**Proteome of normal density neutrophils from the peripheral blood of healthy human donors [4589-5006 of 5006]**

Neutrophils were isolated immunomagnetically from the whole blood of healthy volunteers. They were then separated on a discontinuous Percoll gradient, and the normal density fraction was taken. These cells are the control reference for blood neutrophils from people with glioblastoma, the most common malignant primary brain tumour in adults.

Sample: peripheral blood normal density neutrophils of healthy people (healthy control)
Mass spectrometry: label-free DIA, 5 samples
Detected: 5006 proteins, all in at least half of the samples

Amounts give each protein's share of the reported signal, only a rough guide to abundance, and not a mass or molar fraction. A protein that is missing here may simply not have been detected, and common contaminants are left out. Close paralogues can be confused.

Rab-3A-interacting protein (RAB3IP): 1.3 ppm; Transcription factor JunB (JUNB): 1.3 ppm; Transmembrane protein 102 (TMEM102): 1.3 ppm; Golgi-resident adenosine 3',5'-bisphosphate 3'-phosphatase (BPNT2): 1.3 ppm; Epimerase family protein SDR39U1 (SDR39U1): 1.3 ppm; Galectin-12 (LGALS12): 1.3 ppm; Regulation of nuclear pre-mRNA domain-containing protein 2 (RPRD2): 1.3 ppm; Malonyl-CoA decarboxylase, mitochondrial (MLYCD): 1.3 ppm; HMG domain-containing protein 4 (HMGXB4): 1.3 ppm; THO complex subunit 7 (THOC7): 1.3 ppm; Mitochondrial glutamate carrier 2 (SLC25A18/SLC25A22): 1.2 ppm; Transcription initiation factor TFIID subunit 7 (TAF7): 1.2 ppm; Telomerase Cajal body protein 1 (WRAP53): 1.2 ppm; Ubiquitin carboxyl-terminal hydrolase MINDY-2 (MINDY2): 1.2 ppm; Transcription initiation factor TFIID subunit 9 (TAF9/TAF9B): 1.2 ppm; E3 ubiquitin-protein ligase RING1 (RING1): 1.2 ppm; MICOS complex subunit MIC26 (APOO): 1.2 ppm; Cytokine receptor common subunit beta (CSF2RB): 1.2 ppm; tRNA (guanosine(18)-2'-O)-methyltransferase TARBP1 (TARBP1): 1.2 ppm; Apoptosis-resistant E3 ubiquitin protein ligase 1 (AREL1): 1.2 ppm; Protein kinase C iota type (PRKCI): 1.2 ppm; T-complex protein 11-like protein 1 (TCP11L1): 1.2 ppm; E3 ubiquitin-protein ligase UHRF2 (UHRF2): 1.2 ppm; Large ribosomal subunit protein mL44 (MRPL44): 1.2 ppm; TAF6-like RNA polymerase II p300/CBP-associated factor-associated factor 65 kDa subunit 6L (TAF6L): 1.2 ppm; DENN domain-containing protein 5A (DENND5A): 1.2 ppm; E3 ubiquitin-protein ligase RNF146 (RNF146): 1.2 ppm.
RNA-binding protein 6 (RBM6): 1.2 ppm; CMP-sialic acid transporter (SLC35A1): 1.2 ppm; S-geranylgeranyl-glutathione receptor P2RY8 (P2RY8): 1.2 ppm; Small ribosomal subunit protein uS7m (MRPS7): 1.2 ppm; Arginine/serine-rich coiled-coil protein 2 (RSRC2): 1.2 ppm; GATA zinc finger domain-containing protein 1 (GATAD1): 1.2 ppm; Actin filament-associated protein 1 (AFAP1): 1.2 ppm; Mothers against decapentaplegic homolog 4 (SMAD4): 1.2 ppm; P-selectin glycoprotein ligand 1 (SELPLG): 1.2 ppm; Enhancer of polycomb homolog 1 (EPC1): 1.2 ppm; Cysteine protease ATG4C (ATG4C): 1.2 ppm; Dual specificity protein kinase CLK3 (CLK3): 1.2 ppm; Peptidyl-tRNA hydrolase 2, mitochondrial (PTRH2): 1.2 ppm; Required for meiotic nuclear division protein 1 homolog (RMND1): 1.2 ppm; NEDD8 ultimate buster 1 (NUB1): 1.2 ppm; Intersectin-1 (ITSN1): 1.2 ppm; Ataxin-10 (ATXN10): 1.2 ppm; Lipoamide acyltransferase component of branched-chain alpha-keto acid dehydrogenase complex, mitochondrial (DBT): 1.2 ppm; Deoxyhypusine synthase (DHPS): 1.2 ppm; Zinc finger protein 652 (ZNF652): 1.1 ppm; Ribonucleases P/MRP protein subunit POP1 (POP1): 1.1 ppm; Protein O-glucosyltransferase 1 (POGLUT1): 1.1 ppm; Cytochrome c oxidase assembly protein COX20, mitochondrial (COX20): 1.1 ppm; BRCA1-A complex subunit Abraxas 1 (ABRAXAS1): 1.1 ppm; Protein-S-isoprenylcysteine O-methyltransferase (ICMT): 1.1 ppm; Contactin-associated protein-like 3 (CNTNAP3): 1.1 ppm; Zinc finger X-chromosomal protein (ZFX): 1.1 ppm.
Islet cell autoantigen 1 (ICA1): 1.1 ppm; Chondroitin sulfate synthase 1 (CHSY1): 1.1 ppm; Histone-lysine N-methyltransferase NSD3 (NSD3): 1.1 ppm; Chromodomain-helicase-DNA-binding protein 3 (CHD3): 1.1 ppm; Centrosomal protein POC5 (POC5): 1.1 ppm; Guanine nucleotide exchange factor C9orf72 (C9orf72): 1.1 ppm; Peregrin (BRPF1): 1.1 ppm; Putative E3 ubiquitin-protein ligase UBR7 (UBR7): 1.1 ppm; Nucleoside diphosphate kinase homolog 7 (NME7): 1.1 ppm; 40-kDa huntingtin-associated protein (F8A1): 1.1 ppm; Alpha-ketoglutarate-dependent dioxygenase alkB homolog 4 (ALKBH4): 1.1 ppm; ATP-dependent RNA helicase DHX30 (DHX30): 1.1 ppm; F-BAR and double SH3 domains protein 2 (FCHSD2): 1.1 ppm; Lipoprotein lipase (LPL): 1.1 ppm; Mediator of RNA polymerase II transcription subunit 4 (MED4): 1.1 ppm; Histone-lysine N-methyltransferase EZH2 (EZH2): 1.1 ppm; YY1-associated factor 2 (YAF2): 1.1 ppm; DnaJ homolog subfamily A member 3, mitochondrial (DNAJA3): 1 ppm; SPRY domain-containing protein 7 (SPRYD7): 1 ppm; General transcription factor 3C polypeptide 3 (GTF3C3): 1 ppm; 5-azacytidine-induced protein 2 (AZI2): 1 ppm; Mitochondrial thiamine pyrophosphate carrier (SLC25A19): 1 ppm; NADH-cytochrome b5 reductase 2 (CYB5R2): 1 ppm; Guided entry of tail-anchored proteins factor 1 (GET1): 1 ppm; Histone-lysine N-methyltransferase 2B (KMT2B): 1 ppm; GPI alpha-1,4-mannosyltransferase I, stabilizing subunit (PIGX): 1 ppm; ATP-binding cassette sub-family F member 2 (ABCF2): 1 ppm.
Sorting nexin-10 (SNX10): 1 ppm; Nuclear exosome regulator NRDE2 (NRDE2): 1 ppm; Beta-soluble NSF attachment protein (NAPB): 1 ppm; tRNA (guanine(27)-N(2))-dimethyltransferase (TRMT1L): 1 ppm; Vesicle transport protein USE1 (USE1): 1 ppm; DNA fragmentation factor subunit alpha (DFFA): 1 ppm; Maleylacetoacetate isomerase (GSTZ1): 1 ppm; Porphobilinogen deaminase (HMBS): 1 ppm; Adenosine 5'-monophosphoramidase HINT2 (HINT2): 1 ppm; Golgi SNAP receptor complex member 2 (GOSR2): 1 ppm; E3 ubiquitin-protein ligase RNF19A (RNF19A): 1 ppm; tRNA-queuosine alpha-mannosyltransferase (GTDC1): 1 ppm; Histone-arginine methyltransferase CARM1 (CARM1): 1 ppm; Transmembrane and ubiquitin-like domain-containing protein 1 (TMUB1): 1 ppm; TSC22 domain family protein 2 (TSC22D2): 1 ppm; E3 ubiquitin-protein ligase RNF135 (RNF135): 1 ppm; NF-kappa-B inhibitor beta (NFKBIB): 0.99 ppm; Serine/threonine-protein kinase Chk2 (CHEK2): 0.99 ppm; Beta-adducin (ADD2): 0.99 ppm; Caspase-7 (CASP7): 0.99 ppm; Nocturnin (NOCT): 0.99 ppm; Transmembrane protein 164 (TMEM164): 0.98 ppm; PR domain zinc finger protein 10 (PRDM10): 0.98 ppm; TBC1 domain family member 8 (TBC1D8): 0.98 ppm; Ataxin-1 (ATXN1): 0.98 ppm; Mitochondrial import inner membrane translocase subunit TIM50 (TIMM50): 0.97 ppm; CCR4-NOT transcription complex subunit 11 (CNOT11): 0.96 ppm.
Integrator complex subunit 15 (INTS15): 0.96 ppm; Protein-L-isoaspartate O-methyltransferase domain-containing protein 1 (PCMTD1): 0.96 ppm; Sodium- and chloride-dependent taurine transporter (SLC6A6): 0.96 ppm; Astrocytic phosphoprotein PEA-15 (PEA15): 0.96 ppm; Protein YIPF6 (YIPF6): 0.96 ppm; PDZ and LIM domain protein 1 (PDLIM1): 0.95 ppm; Putative Polycomb group protein ASXL2 (ASXL2): 0.95 ppm; Solute carrier family 12 member 2 (SLC12A2): 0.95 ppm; E3 ubiquitin-protein ligase pellino homolog 1 (PELI1): 0.95 ppm; ADP-ribosylhydrolase ARH1 (ADPRH): 0.95 ppm; Phospholipid-transporting ATPase IG (ATP11C): 0.94 ppm; E3 ubiquitin-protein ligase ZFP91 (ZFP91): 0.94 ppm; Axin interactor, dorsalization-associated protein (AIDA): 0.94 ppm; Peroxisomal membrane protein PEX14 (PEX14): 0.94 ppm; Chloride channel CLIC-like protein 1 (CLCC1): 0.94 ppm; Thioredoxin domain-containing protein 9 (TXNDC9): 0.93 ppm; Deoxyribonuclease TATDN3 (TATDN3): 0.93 ppm; Transmembrane protein 87A (TMEM87A): 0.93 ppm; Translational activator of cytochrome c oxidase 1 (TACO1): 0.92 ppm; Regulator of G-protein signaling 10 (RGS10): 0.92 ppm; Retinol-binding protein 4 (RBP4): 0.92 ppm; Leydig cell tumor 10 kDa protein homolog (C19orf53): 0.92 ppm; SWI/SNF-related matrix-associated actin-dependent regulator of chromatin subfamily A-like protein 1 (SMARCAL1): 0.92 ppm; Palmitoyltransferase ZDHHC17 (ZDHHC17): 0.91 ppm; Leucine-rich repeat and WD repeat-containing protein 1 (LRWD1): 0.9 ppm; Splicing factor, suppressor of white-apricot homolog (SFSWAP): 0.9 ppm; Zinc finger matrin-type protein 2 (ZMAT2): 0.9 ppm.
Beta-galactoside alpha-2,6-sialyltransferase 1 (ST6GAL1): 0.9 ppm; Succinate dehydrogenase cytochrome b560 subunit, mitochondrial (SDHC): 0.89 ppm; Exportin-5 (XPO5): 0.88 ppm; Caspase recruitment domain-containing protein 19 (CARD19): 0.88 ppm; Zinc finger protein 330 (ZNF330): 0.88 ppm; Non-lysosomal glucosylceramidase (GBA2): 0.87 ppm; Mitochondrial transcription rescue factor 1 (MTRES1): 0.87 ppm; Neurochondrin (NCDN): 0.87 ppm; Activated CDC42 kinase 1 (TNK2): 0.86 ppm; Isocitrate dehydrogenase [NAD] subunit gamma, mitochondrial (IDH3G): 0.86 ppm; Protein SCO1 homolog, mitochondrial (SCO1): 0.86 ppm; Heat shock protein beta-1 (HSPB1): 0.86 ppm; UPF0462 protein C4orf33 (C4orf33): 0.86 ppm; Phosphatidylinositol 4-kinase beta (PI4KB): 0.86 ppm; Hyaluronidase-3 (HYAL3): 0.86 ppm; Prostaglandin reductase 3 (PTGR3): 0.85 ppm; BOS complex subunit TMEM147 (TMEM147): 0.85 ppm; 5'-AMP-activated protein kinase subunit beta-2 (PRKAB2): 0.84 ppm; Protein BRICK1 (BRK1): 0.84 ppm; tRNA (adenine(58)-N(1))-methyltransferase non-catalytic subunit TRM6 (TRMT6): 0.84 ppm; Large ribosomal subunit protein mL41 (MRPL41): 0.84 ppm; Calcium-independent phospholipase A2-gamma (PNPLA8): 0.84 ppm; WD repeat-containing protein WRAP73 (WRAP73): 0.83 ppm; Succinate receptor 1 (SUCNR1): 0.83 ppm; TAF5-like RNA polymerase II p300/CBP-associated factor-associated factor 65 kDa subunit 5L (TAF5L): 0.83 ppm; Immunoglobulin heavy constant gamma 4 (IGHG4): 0.82 ppm; Ras-related GTP-binding protein D (RRAGD): 0.82 ppm.
Mitochondrial import receptor subunit TOM40B (TOMM40L): 0.82 ppm; All-trans-retinol 13,14-reductase (RETSAT): 0.82 ppm; Ribosome quality control complex subunit TCF25 (TCF25): 0.81 ppm; Major prion protein (PRNP): 0.81 ppm; SRA stem-loop-interacting RNA-binding protein, mitochondrial (SLIRP): 0.8 ppm; Jupiter microtubule associated homolog 2 (JPT2): 0.8 ppm; Inositol polyphosphate-5-phosphatase A (INPP5A): 0.8 ppm; EGF domain-specific O-linked N-acetylglucosamine transferase (EOGT): 0.8 ppm; DCN1-like protein 5 (DCUN1D5): 0.8 ppm; Protein HEXIM1 (HEXIM1): 0.79 ppm; Merlin (NF2): 0.79 ppm; ER degradation-enhancing alpha-mannosidase-like protein 1 (EDEM1): 0.79 ppm; Nucleoside diphosphate kinase, mitochondrial (NME4): 0.79 ppm; tRNA (adenine(58)-N(1))-methyltransferase catalytic subunit TRMT61A (TRMT61A): 0.79 ppm; Nuclear body protein SP140-like protein (SP140L): 0.79 ppm; E3 ubiquitin-protein ligase TRIM11 (TRIM11): 0.78 ppm; Propionyl-CoA carboxylase alpha chain, mitochondrial (PCCA): 0.78 ppm; Reticulocalbin-2 (RCN2): 0.78 ppm; Phagosome assembly factor 1 (PHAF1): 0.77 ppm; tRNA-splicing endonuclease subunit Sen34 (TSEN34): 0.77 ppm; Leucine--tRNA ligase, mitochondrial (LARS2): 0.77 ppm; Histone-lysine N-methyltransferase SETD1A (SETD1A): 0.77 ppm; Glutathione S-transferase C-terminal domain-containing protein (GSTCD): 0.77 ppm; Catechol O-methyltransferase domain-containing protein 1 (COMTD1): 0.77 ppm; GATOR1 complex protein NPRL2 (NPRL2): 0.76 ppm; Adhesion G protein-coupled receptor E1 (ADGRE1): 0.76 ppm; Checkpoint protein HUS1 (HUS1): 0.76 ppm.
Calcium release-activated calcium channel protein 1 (ORAI1): 0.76 ppm; Myocyte-specific enhancer factor 2A (MEF2A/MEF2C): 0.75 ppm; Limb region 1 protein homolog (LMBR1): 0.75 ppm; Protein ENL (MLLT1): 0.75 ppm; PHD finger protein 14 (PHF14): 0.75 ppm; Protein strawberry notch homolog 2 (SBNO2): 0.74 ppm; Polymerase delta-interacting protein 2 (POLDIP2): 0.74 ppm; Solute carrier family 66 member 2 (SLC66A2): 0.74 ppm; Ceramide synthase 6 (CERS6): 0.74 ppm; Ankyrin repeat domain-containing protein 27 (ANKRD27): 0.73 ppm; Probable E3 ubiquitin-protein ligase IRF2BPL (IRF2BPL): 0.73 ppm; Myb-binding protein 1A (MYBBP1A): 0.73 ppm; Protein YIPF4 (YIPF4): 0.73 ppm; Small ribosomal subunit protein mS27 (MRPS27): 0.73 ppm; Histone-lysine N-methyltransferase SETDB1 (SETDB1): 0.73 ppm; Aldo-keto reductase family 1 member C3 (AKR1C3): 0.73 ppm; Uncharacterized protein FAM241A (FAM241A): 0.73 ppm; Allergin-1 (MILR1): 0.72 ppm; Proline-rich AKT1 substrate 1 (AKT1S1): 0.72 ppm; Zinc finger CCCH domain-containing protein 13 (ZC3H13): 0.72 ppm; Glucocorticoid receptor (NR3C1): 0.72 ppm; Z-DNA-binding protein 1 (ZBP1): 0.71 ppm; Carbohydrate sulfotransferase 11 (CHST11): 0.71 ppm; Tetratricopeptide repeat protein 5 (TTC5): 0.7 ppm; Inactive hydroxysteroid dehydrogenase-like protein 1 (HSDL1): 0.7 ppm; F-box/LRR-repeat protein 18 (FBXL18): 0.69 ppm; Dual specificity testis-specific protein kinase 2 (TESK2): 0.69 ppm.
Synapse-associated protein 1 (SYAP1): 0.69 ppm; ATP-dependent RNA helicase DDX50 (DDX50): 0.69 ppm; STING ER exit protein (STEEP1): 0.69 ppm; Post-GPI attachment to proteins factor 6 (PGAP6): 0.69 ppm; Lon protease homolog 2, peroxisomal (LONP2): 0.69 ppm; Single-strand selective monofunctional uracil DNA glycosylase (SMUG1): 0.68 ppm; Oxaloacetate tautomerase FAHD2A, mitochondrial (FAHD2A): 0.68 ppm; Winged helix repair factor 1 (WHR1): 0.68 ppm; Protein GUCD1 (GUCD1): 0.68 ppm; Mitogen-activated protein kinase 7 (MAPK7): 0.68 ppm; Glucoside xylosyltransferase 1 (GXYLT1): 0.67 ppm; Neurogenic locus notch homolog protein 1 (NOTCH1): 0.67 ppm; Actin-related protein 8 (ACTR8): 0.67 ppm; Dol-P-Man:Man(7)GlcNAc(2)-PP-Dol alpha-1,6-mannosyltransferase (ALG12): 0.66 ppm; Elongator complex protein 6 (ELP6): 0.66 ppm; Endosomal/lysosomal proton channel TMEM175 (TMEM175): 0.65 ppm; HAUS augmin-like complex subunit 4 (HAUS4): 0.65 ppm; Diacylglycerol kinase gamma (DGKG): 0.65 ppm; Nitric oxide synthase-interacting protein (NOSIP): 0.65 ppm; Ferrochelatase, mitochondrial (FECH): 0.65 ppm; Calcium-binding and coiled-coil domain-containing protein 1 (CALCOCO1): 0.64 ppm; Large ribosomal subunit protein uL24m (MRPL24): 0.64 ppm; WD repeat domain phosphoinositide-interacting protein 3 (WDR45B): 0.63 ppm; Small ribosomal subunit protein mS35 (MRPS35): 0.63 ppm; Zinc finger CCCH-type with G patch domain-containing protein (ZGPAT): 0.62 ppm; Angiotensinogen (AGT): 0.62 ppm; La-related protein 4B (LARP4B): 0.62 ppm.
Mediator of RNA polymerase II transcription subunit 22 (MED22): 0.62 ppm; Probable helicase with zinc finger domain (HELZ): 0.62 ppm; Major facilitator superfamily domain-containing protein 9 (MFSD9): 0.61 ppm; Polyunsaturated fatty acid lipoxygenase ALOX15 (ALOX15): 0.6 ppm; GDP-D-glucose phosphorylase 1 (GDPGP1): 0.6 ppm; Tumor necrosis factor alpha-induced protein 3 (TNFAIP3): 0.6 ppm; Mediator of RNA polymerase II transcription subunit 15 (MED15): 0.59 ppm; Carboxymethylenebutenolidase homolog (CMBL): 0.59 ppm; Inositol polyphosphate 5-phosphatase K (INPP5K): 0.59 ppm; Mitochondrial intermembrane space import and assembly protein 40 (CHCHD4): 0.59 ppm; Centrosomal protein of 41 kDa (CEP41): 0.59 ppm; Periodic tryptophan protein 1 homolog (PWP1): 0.58 ppm; C-X-C chemokine receptor type 4 (CXCR4): 0.58 ppm; General transcription factor IIH subunit 4 (GTF2H4): 0.58 ppm; Non-structural maintenance of chromosomes element 4 homolog A (NSMCE4A): 0.57 ppm; Lysine-specific demethylase 6B (KDM6B): 0.56 ppm; Small ribosomal subunit protein mS34 (MRPS34): 0.56 ppm; Zinc finger and BTB domain-containing protein 14 (ZBTB14): 0.56 ppm; E3 ubiquitin-protein ligase RNF170 (RNF170): 0.55 ppm; Zinc transporter SLC39A7 (SLC39A7): 0.55 ppm; Transmembrane protein 70, mitochondrial (TMEM70): 0.55 ppm; BLOC-2 complex member HPS5 (HPS5): 0.55 ppm; Dual specificity protein phosphatase 12 (DUSP12): 0.55 ppm; Mitochondrial fission factor (MFF): 0.54 ppm; AP-5 complex subunit zeta-1 (AP5Z1): 0.54 ppm; Sex comb on midleg-like protein 2 (SCML2): 0.54 ppm; Metaxin-1 (MTX1): 0.53 ppm.
Signal-induced proliferation-associated 1-like protein 2 (SIPA1L2): 0.52 ppm; Target of EGR1 protein 1 (TOE1): 0.52 ppm; Synergin gamma (SYNRG): 0.52 ppm; Eukaryotic translation initiation factor 4E type 2 (EIF4E2): 0.52 ppm; Alpha-(1,3)-fucosyltransferase 7 (FUT7): 0.52 ppm; Probable gluconokinase (IDNK): 0.52 ppm; Presenilin-associated rhomboid-like protein, mitochondrial (PARL): 0.51 ppm; NF-kappa-B inhibitor epsilon (NFKBIE): 0.51 ppm; Trimethyllysine dioxygenase, mitochondrial (TMLHE): 0.51 ppm; G protein-coupled receptor kinase 5 (GRK5): 0.51 ppm; N-terminal Xaa-Pro-Lys N-methyltransferase 1 (NTMT1): 0.5 ppm; Interferon regulatory factor 2-binding protein 2 (IRF2BP2): 0.5 ppm; Long-chain fatty acid transport protein 4 (SLC27A4): 0.5 ppm; TBC1 domain family member 14 (TBC1D14): 0.5 ppm; Histone deacetylase complex subunit SAP30 (SAP30): 0.5 ppm; Rabphilin-3A (RPH3A): 0.5 ppm; KICSTOR complex protein SZT2 (SZT2): 0.49 ppm; Sorting nexin-4 (SNX4): 0.49 ppm; Protein C1orf43 (C1orf43): 0.49 ppm; ADP-ribosylation factor-like protein 5A (ARL5A): 0.49 ppm; Splicing factor 3B subunit 5 (SF3B5): 0.49 ppm; RAD50-interacting protein 1 (RINT1): 0.47 ppm; Immunoglobulin lambda variable 1-47 (IGLV1-47): 0.47 ppm; Proteasome assembly chaperone 1 (PSMG1): 0.47 ppm; Tumor necrosis factor ligand superfamily member 13B (TNFSF13B): 0.45 ppm; mRNA turnover protein 4 homolog (MRTO4): 0.45 ppm; Serine/threonine-protein kinase 32C (STK32C): 0.45 ppm.
Large ribosomal subunit protein bL17m (MRPL17): 0.44 ppm; Methylenetetrahydrofolate reductase (NADPH) (MTHFR): 0.44 ppm; Interleukin-1 receptor type 2 (IL1R2): 0.44 ppm; Inhibitor of growth protein 1 (ING1): 0.43 ppm; POU domain, class 2, transcription factor 2 (POU2F2/POU2F1): 0.43 ppm; Bromodomain-containing protein 1 (BRD1): 0.43 ppm; N-alpha-acetyltransferase 20 (NAA20): 0.42 ppm; Zinc finger protein 131 (ZNF131): 0.42 ppm; Thyroid receptor-interacting protein 6 (TRIP6): 0.41 ppm; Ubiquinone biosynthesis protein COQ9, mitochondrial (COQ9): 0.41 ppm; Rho guanine nucleotide exchange factor 17 (ARHGEF17): 0.41 ppm; Serine/threonine-protein phosphatase 6 regulatory ankyrin repeat subunit A (ANKRD28): 0.41 ppm; Tubulin beta-8 chain (TUBB8): 0.41 ppm; Mitochondrial import inner membrane translocase subunit Tim10 (TIMM10): 0.4 ppm; PHD finger protein 10 (PHF10): 0.4 ppm; Deoxycytidylate deaminase (DCTD): 0.4 ppm; G protein pathway suppressor 2 (GPS2): 0.39 ppm; ATP-dependent RNA helicase DDX18 (DDX18): 0.39 ppm; Copper-transporting ATPase 1 (ATP7A): 0.39 ppm; Bromodomain-containing protein 2 (BRD2): 0.38 ppm; m7GpppN-mRNA hydrolase (DCP2): 0.38 ppm; Probable palmitoyltransferase ZDHHC24 (ZDHHC24): 0.38 ppm; Mediator of RNA polymerase II transcription subunit 9 (MED9): 0.38 ppm; NAD(P)H oxidoreductase RTN4IP1, mitochondrial (RTN4IP1): 0.38 ppm; Abasic site processing protein HMCES (HMCES): 0.38 ppm; Sphingomyelin phosphodiesterase 2 (SMPD2): 0.37 ppm; Large ribosomal subunit protein uL23m (MRPL23): 0.37 ppm.
Centromere protein L (CENPL): 0.37 ppm; Serine/threonine-protein kinase tousled-like 1 (TLK1): 0.36 ppm; Armadillo repeat-containing protein 6 (ARMC6): 0.36 ppm; Prolyl 3-hydroxylase 1 (P3H1): 0.36 ppm; Gamma-tubulin complex component 5 (TUBGCP5): 0.36 ppm; PAN2-PAN3 deadenylation complex catalytic subunit PAN2 (PAN2): 0.35 ppm; Shootin-1 (SHTN1): 0.35 ppm; Protein disulfide isomerase CRELD1 (CRELD1): 0.35 ppm; Pre-mRNA cleavage complex 2 protein Pcf11 (PCF11): 0.34 ppm; DIS3-like exonuclease 1 (DIS3L): 0.34 ppm; Neutral amino acid uniporter 4 (SLC36A4): 0.34 ppm; GATOR2 complex protein WDR59 (WDR59): 0.33 ppm; Telomeric repeat-binding factor 1 (TERF1): 0.33 ppm; RNA demethylase ALKBH5 (ALKBH5): 0.33 ppm; Transmembrane protein 50A (TMEM50A): 0.33 ppm; Differentially expressed in FDCP 8 homolog (DEF8): 0.33 ppm; Serine protease FAM111A (FAM111A): 0.32 ppm; DNA excision repair protein ERCC-5 (ERCC5): 0.32 ppm; Interleukin-8 (CXCL8): 0.32 ppm; Zinc finger protein 658 (ZNF658): 0.32 ppm; Transmembrane protein 131-like (TMEM131L): 0.31 ppm; Casein kinase I isoform gamma-1 (CSNK1G1): 0.31 ppm; Zinc finger protein 512B (ZNF512B): 0.31 ppm; Msx2-interacting protein (SPEN): 0.3 ppm; GSK3B-interacting protein (GSKIP): 0.29 ppm; Neurogenic locus notch homolog protein 2 (NOTCH2): 0.29 ppm; Dehydrogenase/reductase SDR family member 13 (DHRS13): 0.29 ppm.
Parathymosin (PTMS): 0.28 ppm; DNA ligase 1 (LIG1): 0.28 ppm; General transcription factor IIH subunit 2 (GTF2H2/GTF2H2C): 0.28 ppm; Kynurenine--oxoglutarate transaminase 1 (KYAT1): 0.27 ppm; TATA box-binding protein-like 1 (TBPL1): 0.25 ppm; Nonsense-mediated mRNA decay factor SMG7 (SMG7): 0.25 ppm; Ran-binding protein 6 (RANBP6): 0.25 ppm; Transmembrane protein 41B (TMEM41B): 0.25 ppm; CCN family member 3 (CCN3): 0.24 ppm; DNA dC->dU-editing enzyme APOBEC-3D (APOBEC3D): 0.24 ppm; Kinase suppressor of Ras 1 (KSR1): 0.24 ppm; Phosphatidylinositol 4-kinase type 2-alpha (PI4K2A): 0.23 ppm; B-cell lymphoma 6 protein (BCL6): 0.23 ppm; Periphilin-1 (PPHLN1): 0.23 ppm; Transcription factor Sp4 (SP4): 0.23 ppm; Toll-like receptor 4 (TLR4): 0.23 ppm; Ras GTPase-activating-like protein IQGAP3 (IQGAP3): 0.23 ppm; NADH dehydrogenase (ubiquinone) complex I, assembly factor 6 (NDUFAF6): 0.22 ppm; Zinc finger protein 691 (ZNF691): 0.22 ppm; Gephyrin (GPHN): 0.22 ppm; Protein CASC3 (CASC3): 0.21 ppm; Zinc finger protein 610 (ZNF610): 0.2 ppm; Nuclear speckle splicing regulatory protein 1 (NSRP1): 0.2 ppm; Integral membrane protein GPR180 (GPR180): 0.2 ppm; DISP complex protein LRCH3 (LRCH3): 0.2 ppm; TBC1 domain family member 8B (TBC1D8B): 0.19 ppm; Ankyrin repeat and IBR domain-containing protein 1 (ANKIB1): 0.19 ppm.
Centriolar coiled-coil protein of 110 kDa (CCP110): 0.19 ppm; Heparin cofactor 2 (SERPIND1): 0.19 ppm; Zinc finger protein 467 (ZNF467): 0.19 ppm; SID1 transmembrane family member 2 (SIDT2): 0.19 ppm; Chromodomain-helicase-DNA-binding protein 8 (CHD8): 0.18 ppm; 52 kDa repressor of the inhibitor of the protein kinase (THAP12): 0.18 ppm; THAP domain-containing protein 1 (THAP1): 0.18 ppm; ER membrane protein complex subunit 5 (MMGT1): 0.17 ppm; Cyclin-dependent kinase 12 (CDK12): 0.17 ppm; TBC1 domain family member 23 (TBC1D23): 0.17 ppm; Bridge-like lipid transfer protein family member 3A (BLTP3A): 0.16 ppm; Metal regulatory transcription factor 1 (MTF1): 0.16 ppm; DNA-binding protein REPIN1 (REPIN1): 0.16 ppm; Transport and Golgi organization protein 6 homolog (TANGO6): 0.16 ppm; Protein phosphatase EYA3 (EYA3): 0.15 ppm; Zinc finger protein 592 (ZNF592): 0.15 ppm; SURP and G-patch domain-containing protein 2 (SUGP2): 0.15 ppm; Peroxisomal membrane protein PMP34 (SLC25A17): 0.15 ppm; Serine/threonine-protein phosphatase 2A 55 kDa regulatory subunit B delta isoform (PPP2R2D): 0.15 ppm; Solute carrier family 35 member B1 (SLC35B1): 0.15 ppm; Pleckstrin homology domain-containing family A member 3 (PLEKHA3): 0.14 ppm; TGF-beta receptor type-2 (TGFBR2): 0.14 ppm; E3 ubiquitin-protein ligase MGRN1 (MGRN1): 0.14 ppm; Insulin receptor substrate 2 (IRS2): 0.14 ppm; RB1-inducible coiled-coil protein 1 (RB1CC1): 0.14 ppm; Zinc finger protein 746 (ZNF746): 0.13 ppm; Poliovirus receptor (PVR): 0.13 ppm.
Lipase member N (LIPN): 0.12 ppm; Nucleotide triphosphate diphosphatase NUDT15 (NUDT15): 0.12 ppm; Steroid hormone receptor ERR1 (ESRRA): 0.095 ppm; DNA fragmentation factor subunit beta (DFFB): 0.094 ppm; Plakophilin-1 (PKP1): 0.093 ppm; Aminoacylase-1 (ACY1): 0.086 ppm; AP-1 complex subunit sigma-3 (AP1S3): 0.085 ppm; CD166 antigen (ALCAM): 0.046 ppm; Proteasome assembly chaperone 3 (PSMG3): 0.043 ppm; Cyclin-dependent kinase 13 (CDK13): 0.032 ppm; ETS translocation variant 3 (ETV3): 0.016 ppm; Pericentrin (PCNT): 0.0092 ppm; DNA (cytosine-5)-methyltransferase 1 (DNMT1): 0.0068 ppm.